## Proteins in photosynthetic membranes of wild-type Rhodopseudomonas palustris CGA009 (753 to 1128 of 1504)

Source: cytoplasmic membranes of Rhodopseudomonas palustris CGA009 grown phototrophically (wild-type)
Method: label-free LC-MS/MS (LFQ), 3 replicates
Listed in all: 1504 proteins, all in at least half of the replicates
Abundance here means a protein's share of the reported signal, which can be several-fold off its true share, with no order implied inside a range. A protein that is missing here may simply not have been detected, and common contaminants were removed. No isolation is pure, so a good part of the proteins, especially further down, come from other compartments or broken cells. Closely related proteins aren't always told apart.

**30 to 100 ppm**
aapQ-1 (ABC transporter permease subunit) [Q6N6Q3]; acaP (Carbonic anhydrase) [Q6NBN4]; accC (Biotin carboxylase) [Q6N728]; ackA (Acetate kinase) [Q6N143]; acsF (Aerobic magnesium-protoporphyrin IX monomethyl ester [oxidative] cyclase) [Q6N9J7]; argC (N-acetyl-gamma-glutamyl-phosphate reductase) [Q6N6X3]; argE (ArgE/DapE family deacylase) [Q6N5E6]; argF (Ornithine carbamoyltransferase) [Q6N0J0]; argH (Argininosuccinate lyase) [Q6N0L9]; aroA (3-phosphoshikimate 1-carboxyvinyltransferase) [Q6NDP4]; aroB (3-dehydroquinate synthase) [Q6NCG9]; aztA (ABC transporter, ATP-binding protein) [Q6NBH0]; bchC (2-desacetyl-2-hydroxyethyl bacteriochlorophyllide a dehydrogenase) [Q6N9L9]; bchD (Mg-protoporphyrin IX chelatase) [Q6N9N3]; bchJ (4-vinyl protochlorophyllide reductase) [Q6N982]; bglA (Beta-glucosidase) [Q6N915]; ccmA (Cytochrome c biogenesis ATP-binding export protein CcmA) [Q6NDA6]; cinA (CinA family protein) [Q6N6M6]; clpA (ATP-dependent Clp protease ATP-binding subunit ClpA) [Q6N536].
cobQ2 (Cobyric acid synthase) [Q6N808]; cobT/cobU (Nicotinate-nucleotide--dimethylbenzimidazole phosphoribosyltransferase) [Q6NBW4]; cspA3 (Cold shock DNA binding protein) [Q6N5C6]; cycZ/ccmC (Heme exporter protein C) [Q6NDA4]; czcA1 (CusA/CzcA family heavy metal efflux RND transporter) [Q6N8U5]; ddlA (D-alanine--D-alanine ligase) [Q6N415]; dnaX (DNA polymerase III subunit gamma/tau) [Q6NC57]; eIF-2B (Methylthioribose-1-phosphate isomerase) [Q6N0E3]; endo (BsuBI-PstI family restriction endonuclease (PF06616)) [Q6NDV9]; exbB1 (Biopolymer transport protein ExbB) [Q6NAE6]; exbB5 (Biopolymer transport protein ExbB) [Q6N462]; exbD5 (Biopolymer transport protein ExbD) [Q6N463]; exoI1 (Similar to Staphylococcus nuclease (SNase-like)) [Q6NBN7]; exoI2 (Staphylococcus nuclease (SNase-like)) [Q6N146]; fabA (3-hydroxydecanoyl-[acyl-carrier-protein] dehydratase) [P61450]; fabG1 (Possible 3-oxoacyl-acyl carrier protein reductase) [Q6NCJ3]; fer1 (Ferredoxin-1) [P00207]; fixR2 (Short-chain dehydrogenase) [Q6N0X7]; ftsY (Signal recognition particle receptor FtsY) [Q6NDA0].
ftsZ (Cell division protein FtsZ) [Q6N418]; gcvH (Glycine cleavage system H protein) [Q6N345]; gcvP (Glycine dehydrogenase (decarboxylating)) [Q6N344]; glcD (FAD-linked oxidase C-terminal domain-containing protein) [Q6NAQ1]; glcF (Glycolate oxidase iron-sulfur subunit) [Q6NAP9]; glgA (Glycogen synthase) [Q6NCT7]; glgB (1,4-alpha-glucan branching enzyme GlgB) [Q6N3P9]; glgE (Alpha-1,4-glucan:maltose-1-phosphate maltosyltransferase) [Q6N3Q1]; glgX (Glycogen debranching protein GlgX) [Q6N4M6]; glpD (Glycerol-3-phosphate dehydrogenase) [Q6N1J5]; glpK (Glycerol kinase) [Q6N3I8]; gmd (GDP-mannose 4,6-dehydratase) [Q6N2U7]; gnd (6-phosphogluconate dehydrogenase) [Q6N3Q8]; gor (Glutathione reductase) [Q6N8C1]; gpmI (2,3-bisphosphoglycerate-independent phosphoglycerate mutase) [Q6NCX7]; gpsA (Glycerol-3-phosphate dehydrogenase [NAD(P)+]) [P61746]; greA (Transcription elongation factor GreA) [Q6N2H8]; guaC (GMP reductase) [Q6N148]; hflX (GTPase HflX) [Q6N6L7].
hfq (RNA-binding protein Hfq) [Q6N6L8]; hisF (Imidazole glycerol phosphate synthase subunit HisF) [P60667]; hpnC (Hydroxysqualene synthase) [Q6N3F1]; htpX (Protease HtpX homolog) [Q6NBP1]; ihfA (Integration host factor subunit alpha) [Q6N676]; ilvD3 (Dihydroxy-acid dehydratase) [Q6N7U9]; ilvG (ABC transporter ATP-binding protein) [Q6N3H5]; ilvI (Acetolactate synthase) [Q6N873]; kefB (Cation:proton antiporter) [Q6N350]; lhaA (BCD family MFS transporter) [A0A4Z8]; ligA (DNA ligase) [Q6N423]; ligE (Lignin beta-ether hydrolase) [Q6N1R4]; lipA (Lipoyl synthase) [P61198]; livK (Branched-chain amino acid ABC transporter substrate-binding protein) [Q6N384]; lnt (Apolipoprotein N-acyltransferase) [P61036]; lptE (LPS assembly lipoprotein LptE) [Q6ND21]; lptF (LPS export ABC transporter permease LptF) [Q6N5B8]; lpxB (Lipid-A-disaccharide synthase) [Q6N5R2]; lpxI (UDP-2,3-diacylglucosamine diphosphatase LpxI) [Q6N5R1].
lpxK (Tetraacyldisaccharide 4'-kinase) [Q6NAM5]; lysA (Diaminopimelate decarboxylase) [Q6N0M1]; manC/cpsB/rfbM (mannose-1-phosphate guanylyltransferase) [Q6N4L5]; map (Methionine aminopeptidase) [Q6NCT2]; mce (methylmalonyl-CoA epimerase) [Q6N5P0]; metC (Cystathionine beta-lyase) [Q6N6Q5]; metN1 (Methionine import ATP-binding protein MetN 1) [Q6N9W0]; metZ (O-succinylhomoserine sulfhydrylase) [Q6N0J6]; mexD3 (Efflux pump membrane transporter) [Q6N2Z4]; murC (UDP-N-acetylmuramate--L-alanine ligase) [P61682]; nifN (Nitrogenase iron-molybdenum cofactor biosynthesis protein NifN) [Q6N0Z3]; nifS2 (Cysteine desulfurase) [Q6N101]; nifW (Nitrogenase-stabilizing/protective protein NifW) [Q6N103]; nrd (Vitamin B12-dependent ribonucleotide reductase) [Q6N5J7]; nrdR (Transcriptional repressor NrdR) [Q6N692]; nth (Endonuclease III) [Q6NCX4]; ntrB (histidine kinase) [Q6N6M3]; nuoB2 (NADH-quinone oxidoreductase subunit B 2) [Q6N1Y9]; nuoE2 (NADH-quinone oxidoreductase subunit NuoE) [Q6N1Z1].
nuoI2 (NADH-quinone oxidoreductase subunit I 2) [Q6N1Z5]; opgG (Glucans biosynthesis protein G) [Q6N5U4]; panC (Pantothenate synthetase) [Q6N528]; parE (DNA topoisomerase 4 subunit B) [Q6N6X8]; pcaF (Beta-ketothiolase) [Q6NCF9]; pdxJ (Pyridoxine 5'-phosphate synthase) [Q3V7S0]; pepA (Probable cytosol aminopeptidase) [Q6N5B9]; petA (Ubiquinol-cytochrome c reductase iron-sulfur subunit) [Q6NB14]; phaZ (Intracellular PHB depolymerase) [Q6NC97]; phbC (Class I poly(R)-hydroxyalkanoic acid synthase) [Q6N6W3]; pimF (3-hydroxyacyl-CoA dehydrogenase NAD-binding domain-containing protein) [Q6N3H7]; ppsR1 (Transcriptional regulator PpsR) [Q6N9L3]; proC (Pyrroline-5-carboxylate reductase) [Q6N1N9]; pssA (CDP-diacylglycerol--serine O-phosphatidyltransferase) [Q6N897]; ptsP (phosphoenolpyruvate--protein phosphotransferase) [Q6NC67]; pucC (PucC family protein) [Q6N9P7]; puhB (Photosynthetic complex putative assembly protein PuhB) [A0A500]; purE (N5-carboxyaminoimidazole ribonucleotide mutase) [Q6N276]; purK (N5-carboxyaminoimidazole ribonucleotide synthase) [Q6N275].
purL (Phosphoribosylformylglycinamidine synthase subunit PurL) [Q6N9F2]; purS (Phosphoribosylformylglycinamidine synthase subunit PurS) [Q6N374]; pyrE (Orotate phosphoribosyltransferase) [Q6N0N8]; pyrH (Uridylate kinase) [Q6N5Q3]; rdxI/fixI (Cation (Heavy metal) transporting ATPase) [Q6NDU1]; regS (histidine kinase) [Q6NCA0]; relA (GTP pyrophosphokinase rsh) [Q6N6C4]; ribD (Riboflavin biosynthesis protein RibD) [Q6N691]; ribH1 (6,7-dimethyl-8-ribityllumazine synthase 1) [P61726]; rlp2 (Ribulose bisphosphate carboxylase-like protein 2) [Q6ND47]; rnd (Ribonuclease D) [Q6N5D4]; RNR (Ribonuclease R) [Q6N558]; RPA0054 (Hsp20 family protein) [Q6NDQ1]; RPA0062 (Lysophospholipid acyltransferase family protein) [Q6NDP3]; RPA0091 (Uncharacterized protein) [Q6NDL4]; RPA0095 (Efflux RND transporter periplasmic adaptor subunit) [Q6NDL0]; RPA0096 (Efflux pump membrane transporter) [Q6NDK9]; RPA0139 (Methyl-accepting chemotaxis protein) [Q6NDG9]; RPA0170 (Divergent polysaccharide deacetylase family protein) [Q6NDD8].
RPA0173 (UDP-glucuronate decarboxylase) [Q6NDD5]; RPA0197 (ABC transporter permease) [Q6NDB2]; RPA0222 (Beta-Ig-H3/Fasciclin domain) [Q6ND87]; RPA0232 (Carbonic anhydrase) [Q6ND77]; RPA0264 (Acyltransferase family protein) [Q6ND45]; RPA0278 (Aminotransferase) [Q6ND31]; RPA0286 (diguanylate cyclase) [Q6ND23]; RPA0297 (Protoporphyrinogen IX oxidase) [Q6ND12]; RPA0304 (peptidoglycan lytic exotransglycosylase) [Q6ND05]; RPA0332 (Uncharacterized protein) [Q6NCY5]; RPA0393 (PA-phosphatase related phosphoesterase) [Q6NCS6]; RPA0397 (Invasion associated locus B family protein) [Q6NCS2]; RPA0421 (Cytochrome P450) [Q6NCP8]; RPA0467 (2-hydroxyacid dehydrogenase) [Q6NCK5]; RPA0475 (Oxidoreductase) [Q6NCJ7]; RPA0482 (Enoyl-CoA hydratase/isomerase family protein) [Q6NCJ0]; RPA0502 (Hemolysin family protein) [Q6NCH0]; RPA0532 (Beta-ketoacyl-ACP reductase) [Q6NCE0]; RPA0537 (Acetyl-CoA hydrolase/transferase family protein) [Q6NCD5].
RPA0541 (Disulfide bond formation protein B) [Q6NCD1]; RPA0563 (FUSC family protein) [Q6NCA9]; RPA0573 (ABC transporter (ATP-binding protein)) [Q6NC99]; RPA0583 (histidine kinase) [Q6NC89]; RPA0586 (PAN2 protein short shain alcohol dehydrogenase) [Q6NC86]; RPA0599 (Carbon-nitrogen hydrolase family protein) [Q6NC73]; RPA0616 (Nucleoid-associated protein RPA0616) [Q6NC56]; RPA0704 (Alpha/beta fold hydrolase) [Q6NBX2]; RPA0759 (Oligopeptide ABC transporter, permease component) [Q6NBR9]; RPA0774 (Inner membrane protein YccF) [Q6NBQ4]; RPA0795 (Peptidase family S24) [Q6NBN3]; RPA0805 (Outer membrane beta-barrel protein) [Q6NBM3]; RPA0842 (Tat pathway signal sequence domain protein) [Q6NBI6]; RPA0852 (Response regulator transcription factor) [Q6NBH6]; RPA0860 (ABC transporter, periplasmic binding protein) [Q6NBG8]; RPA0861 (Possible CobW protein involved in cobalamin synthesis) [Q6NBG7]; RPA0862 (G-protein beta WD-40 repeat) [Q6NBG6]; RPA0874 (Nickel/cobalt efflux system) [Q6NBF4]; RPA0876 (SPFH/Band 7/PHB domain protein) [Q6NBF2].
RPA0897 (DUF459 domain-containing protein) [Q6NBD1]; RPA0899 (Transglycolase) [Q6NBC9]; RPA0915 (NAD(P)H-quinone oxidoreductase) [Q6NBB3]; RPA0921 (Peptidoglycan -binding protein) [Q6NBA7]; RPA0922 (Flagellar motor protein MotA) [Q6NBA6]; RPA0932 (SCP2 sterol-binding domain-containing protein) [Q6NB96]; RPA0936 (Possible transcriptional regulator, TetR family) [Q6NB92]; RPA0956 (Cytochrome c) [Q6NB72]; RPA0981 (histidine kinase) [Q6NB49]; RPA1035 (Glycosyltransferase RgtA/B/C/D-like domain-containing protein) [Q6NAZ5]; RPA1056 (Oxidoreductase) [Q6NAX4]; RPA1097 (Probable transcriptional regulatory protein RPA1097) [P62040]; RPA1129 (Possible transcriptional regulator, TetR family) [Q6NAQ2]; RPA1146 (DUF2076 domain-containing protein) [Q6NAN7]; RPA1155 (PmbA protein, maturation of antibiotic MccB17) [Q6NAM9]; RPA1157 (DUF4170 domain-containing protein) [Q6NAM7]; RPA1158 (3-deoxy-D-manno-octulosonic acid transferase) [Q6NAM6]; RPA1160 (DUF2093 domain-containing protein) [Q6NAM4]; RPA1165 (Pseudouridine synthase) [Q6NAL9].
RPA1216 (ABC transporter permease) [Q6NAG9]; RPA1217 (Carboxypeptidase G2) [Q6NAG8]; RPA1274 (Possible Dps protein family starvation-inducible DNA-binding protein) [Q6NAB1]; RPA1278 (GatB/Yqey) [Q6NAA7]; RPA1414 (MaoC-like dehydratase) [Q6N9X2]; RPA1430 (MetQ/NlpA family ABC transporter substrate-binding protein) [Q6N9V6]; RPA1450 (Carboxyl transferase domain-containing protein) [Q6N9T6]; RPA1503 (Alpha/beta fold hydrolase) [Q6N9N7]; RPA1511 (Alpha/beta fold hydrolase) [Q6N9M9]; RPA1515 (Universal stress protein) [Q6N9M5]; RPA1570 (Aminopeptidase) [Q6N9H9]; RPA1574 (DUF477) [Q6N9H5]; RPA1575 (TPM domain-containing protein) [Q6N9H4]; RPA1583 (UPF0283 membrane protein RPA1583) [Q6N9G6]; RPA1600 (BolA family transcriptional regulator) [Q6N9E9]; RPA1622 (Chromosome segregation ATPase) [Q6N9C7]; RPA1626 (Histidine phosphotransferase family protein) [Q6N9C3]; RPA1635 (RNA polymerase ECF-type sigma factor) [Q6N9B4]; RPA1647 (Alpha/beta hydrolase) [Q6N9A2].
RPA1690 (DUF2147 domain-containing protein) [Q6N959]; RPA1726 (Oxidoreductase) [Q6N924]; RPA1743 (Transmembrane protein) [Q6N908]; RPA1745 (N-carbamoyl-beta-alanine amidohydrolase) [Q6N906]; RPA1746 (LysR family transcriptional regulator) [Q6N905]; RPA1758 (Enoyl-CoA hydratase paaG) [Q6N8Z3]; RPA1820 (Transmembrane anti-sigma factor) [Q6N8T3]; RPA1822 (Methyl-accepting chemotaxis protein) [Q6N8T1]; RPA1846 (Cobalt ABC transporter substrate-binding protein) [Q6N8Q7]; RPA1853 (3-oxoacyl-ACP reductase FabG) [Q6N8Q0]; RPA1865 (DUF1254 domain-containing protein) [Q6N8N8]; RPA1888 (Major capsid protein, R. capsulatus GTA orfg5 homologue) [Q6N8L5]; RPA1908 (Uncharacterized protein) [Q6N8J5]; RPA1935 (Helix-turn-helix domain-containing protein) [Q6N8G8]; RPA1939 (Cation-efflux pump) [Q6N8G4]; RPA1940 (Quinone oxidoreductase) [Q6N8G3]; RPA1965 (Adenylate/Guanylate cyclase) [Q6N8D8]; RPA1973 (3-hydroxyisobutyrate dehydrogenase) [Q6N8D0]; RPA1976 (Possible TrapT family, dctM subunit, glutamate transport) [Q6N8C7].
RPA1979 (PEGA domain-containing protein) [Q6N8C5]; RPA2005 (ABC transporter ATP-binding protein/permease) [Q6N899]; RPA2014 (Putrescine-binding periplasmic protein) [Q6N890]; RPA2016 (Possible methyltransferase related protein) [Q6N888]; RPA2021 (3-hydroxymyristoyl-acyl carrier protein dehydratase) [Q6N883]; RPA2038 (Oxidoreductase) [Q6N866]; RPA2043 (ABC transporter substrate-binding protein) [Q6N861]; RPA2050 (Spy/CpxP family protein refolding chaperone) [Q6N854]; RPA2055 (Efflux RND transporter periplasmic adaptor subunit) [Q6N849]; RPA2135 (histidine kinase) [Q6N7W9]; RPA2177 (Circularly permuted type 2 ATP-grasp protein) [Q6N7S9]; RPA2185 (MaoC family dehydratase) [Q6N7S1]; RPA2188 (Uncharacterized protein) [Q6N7R8]; RPA2218 (Helicase-related protein) [Q6N7N9]; RPA2291 (Adenylate/Guanylate cyclase) [Q6N7G6]; RPA2292 (histidine kinase) [Q6N7G5]; RPA2319 (Tripartite tricarboxylate transporter substrate binding protein) [Q6N7D9]; RPA2336 (Uncharacterized protein) [Q6N7C2]; RPA2410 (Urea ABC transporter substrate-binding protein) [Q6N752].
RPA2426 (DUF2155 domain-containing protein) [Q6N737]; RPA2432 (histidine kinase) [Q6N731]; RPA2433 (Response regulator) [Q6N730]; RPA2456 (thioredoxin-dependent peroxiredoxin) [Q6N707]; RPA2462 (Alpha/beta hydrolase) [Q6N701]; RPA2477 (DEAD-box ATP-dependent RNA helicase RhpA) [Q6N6Y6]; RPA2499 (Possible ABC transporter, periplasmic protein) [Q6N6W5]; RPA2502 (Lipoprotein) [Q6N6W2]; RPA2537 (ETC complex I subunit) [Q6N6S7]; RPA2553 (Alpha-2-macroglobulin) [Q6N6R1]; RPA2570 (DUF1365 domain-containing protein) [Q6N6P4]; RPA2576 (tRNA-uridine aminocarboxypropyltransferase) [Q6N6N8]; RPA2582 (DUF2497 domain-containing protein) [Q6N6N2]; RPA2588 (Type II toxin-antitoxin system RatA family toxin) [Q6N6M7]; RPA2646 (ABC transporter oligopeptide-binding protein) [Q6N6G9]; RPA2656 (Beta-1-3, beta-1-6-glucan biosynthesis protein) [Q6N6G1]; RPA2738 (Ubiquinol-cytochrome C chaperone family protein) [Q6N680]; RPA2747 (Uncharacterized protein) [Q6N671]; RPA2751 (Possible transferase) [Q6N667].
RPA2771 (Possible transport protein/permease) [Q6N647]; RPA2780 (3-methylmercaptopropionyl-CoA ligase) [Q6N638]; RPA2828 (Phytoene/squalene synthase family protein) [Q6N5Z0]; RPA2853 (Proline-rich region) [Q6N5W7]; RPA2895 (Hsp20/alpha crystallin family protein) [Q6N5S5]; RPA2901 (Uncharacterized protein) [Q6N5R9]; RPA2931 (Copper chaperone PCu(A)C) [Q6N5P3]; RPA2935 (Beta-lactamase-like) [Q6N5N9]; RPA2989 (Quinone oxidoreductase) [Q6N5I5]; RPA3024 (Uncharacterized protein) [Q6N5F5]; RPA3054 (Crp/Fnr family transcriptional regulator) [Q6N5C5]; RPA3067 (alcohol dehydrogenase) [Q6N5B3]; RPA3070 (YicC family protein) [Q6N5B1]; RPA3081 (Cytochrome c domain-containing protein) [Q6N5A0]; RPA3090 (Colicin V production protein) [Q6N591]; RPA3138 (Glycerophosphodiester phosphodiesterase) [Q6N545]; RPA3140 (Probable Hit-like protein involved in cell-cycle regulation) [Q6N543]; RPA3146 (Glycosyltransferase RgtA/B/C/D-like domain-containing protein) [Q6N537]; RPA3160 (DUF218) [Q6N523].
RPA3194 (Thiolase domain-containing protein) [Q6N4Y9]; RPA3197 (Uncharacterized protein) [Q6N4Y6]; RPA3201 (Formate/nitrate transporter) [Q6N4Y2]; RPA3224 (SDR family NAD(P)-dependent oxidoreductase) [Q6N4V9]; RPA3289 (Acyl-CoA dehydrogenase) [Q6N4P8]; RPA3350 (Aminotransferase) [Q6N4I7]; RPA3408 (Putative NAD(P)H nitroreductase) [Q6N4D1]; RPA3420 (PilZ domain-containing protein) [Q6N4B9]; RPA3423 (Porin) [Q6N4B6]; RPA3435 (Glycosyl transferase, family 2) [Q6N4A4]; RPA3440 (Amidase) [Q6N499]; RPA3466 (3-ketoacyl-CoA thiolase) [Q6N474]; RPA3482 (Efflux RND transporter periplasmic adaptor subunit) [Q6N458]; RPA3512 (Uncharacterized protein) [Q6N428]; RPA3564 (Tryptophanase) [Q6N3X8]; RPA3568 (PRC-barrel domain-containing protein) [Q6N3X4]; RPA3680 (AAA family ATPase) [Q6N3L3]; RPA3689 (ABC transporter permease) [Q6N3K4]; RPA3690 (Microcin C ABC transporter permease YejB) [Q6N3K3].
RPA3695 (prephenate dehydratase) [Q6N3J8]; RPA3729 (Hippurate hydrolase) [Q6N3G5]; RPA3745 (Uncharacterized protein) [Q6N3E9]; RPA3801 (MoxR family ATPase) [Q6N393]; RPA3802 (Carbon monoxide dehydrogenase medium subunit) [Q6N392]; RPA3852 (Helix-turn-helix domain-containing protein) [Q6N343]; RPA3875 (Uncharacterized protein) [Q6N320]; RPA3893 (Carboxylic ester hydrolase) [Q6N304]; RPA3932 (Flagellar hook protein FlgE) [Q6N2W6]; RPA3936 (Glycosyltransferase family 39 protein) [Q6N2W2]; RPA3941 (Uncharacterized protein) [Q6N2V7]; RPA3945 (SGNH hydrolase-type esterase domain-containing protein) [Q6N2V3]; RPA3954 (Ferredoxin--NADP reductase) [Q6N2U4]; RPA3962 (ABC transporter ATP-binding protein) [Q6N2T6]; RPA3966 (Uncharacterized protein) [Q6N2T2]; RPA4001 (DEAD-box protein, ATP-independent RNA helicase) [Q6N2P8]; RPA4017 (Uncharacterized protein) [Q6N2N3]; RPA4058 (Glycosyl transferase, family 2:Mitochondrial substrate carrier) [Q6N2J2]; RPA4077 (ATPase, ParA type) [Q6N2H3].
RPA4098 (RNA polymerase ECF-type sigma factor) [Q6N2F2]; RPA4140 (histidine kinase) [Q6N2B0]; RPA4157 (Possible asmA protein, assembly of outer membrane proteins) [Q6N293]; RPA4166 (Carbon-nitrogen hydrolase family protein) [Q6N284]; RPA4190 (UPF0335 protein RPA4190) [Q6N260]; RPA4192 (DUF1036 domain-containing protein) [Q6N258]; RPA4225 (RNA polymerase sigma factor) [Q6N225]; RPA4230 (Uncharacterized protein) [Q6N220]; RPA4237 (ATP-binding cassette domain-containing protein) [Q6N215]; RPA4240 (Bifunctional acetate--CoA ligase family protein/GNAT family N-acetyltransferase) [Q6N212]; RPA4241 (CBS domain) [Q6N211]; RPA4245 (Universal stress protein) [Q6N207]; RPA4266 (D-alanyl-D-alanine carboxypeptidase) [Q6N1Y6]; RPA4380 (Ribonuclease T2) [Q6N1M5]; RPA4392 (Uncharacterized protein) [Q6N1L3]; RPA4396 (Possible transglycolase) [Q6N1K9]; RPA4442 (ErfK/YbiS/YcfS/YnhG) [Q6N1G4]; RPA4443 (3-methylmercaptopropionyl-CoA ligase) [Q6N1G3]; RPA4528 (AAA family ATPase) [Q6N180].
RPA4587 (Glucosamine inositolphosphorylceramide transferase 1 N-terminal domain-containing protein) [Q6N122]; RPA4610 (Iron-sulfur cluster assembly accessory protein) [Q6N0Z9]; RPA4621 (SIR2 family protein) [Q6N0Y8]; RPA4624 (Nitrogen fixation protein NifZ) [Q6N0Y5]; RPA4627 (Tetratricopeptide repeat protein) [Q6N0Y2]; RPA4686 (Possible ABC transporter, periplasmic amino acid-binding protein) [Q6N0S5]; RPA4744 (Possible thioredoxin-like protein) [Q6N0L8]; RPA4767 (Lipolytic enzyme, G-D-S-L family) [Q6N0J5]; RPA4789 (histidine kinase) [Q6N0H3]; RPA4798 (Acyl-CoA dehydrogenase) [Q6N0G4]; sbp (Sulfate ABC transporter substrate-binding protein) [Q6NBS8]; sdhC (Succinate dehydrogenase cytochrome b556 subunit) [Q6ND90]; secG (Protein-export membrane protein SecG) [Q6N5T3]; serS (Serine--tRNA ligase) [Q6N5X5]; smpB (SsrA-binding protein) [Q6N6C9]; sufD (Fe-S cluster assembly protein SufD) [Q6N6Z7]; sufS (Cysteine desulfurase) [Q6N6Z6]; tam (Trans-aconitate 2-methyltransferase) [Q6N3T8]; tatB (Possible sec-independent protein secretion pathway component TatB) [Q6N5X2].
thiE (Thiamine-phosphate synthase) [Q6N3W6]; treY (Glycosyl hydrolase) [Q6N3P6]; trpF (N-(5'-phosphoribosyl)anthranilate isomerase) [Q6NDN7]; trx (Thioredoxin) [Q6ND42]; trxA (Thioredoxin) [Q6NDN2]; tsaD (tRNA N6-adenosine threonylcarbamoyltransferase) [Q6ND54]; ugpB1 (sn-glycerol-3-phosphate-binding periplasmic protein UgpB) [Q6NDP7]; ugpC (sn-glycerol-3-phosphate import ATP-binding protein UgpC) [Q6NDQ0]; uppP (Undecaprenyl-diphosphatase) [P60940]; ureC (Urease subunit alpha) [Q6N3N3]; urtD (Possible ATP-binding component of ABC transporter) [Q6N3M7]; xthA1 (Exodeoxyribonuclease III) [Q6ND28]; ybgF (Cell division coordinator CpoB) [Q6NAQ7]; yghU (Glutathione-dependent disulfide-bond oxidoreductase) [Q6N697]; yjeF (Bifunctional NAD(P)H-hydrate repair enzyme) [Q6N5K9].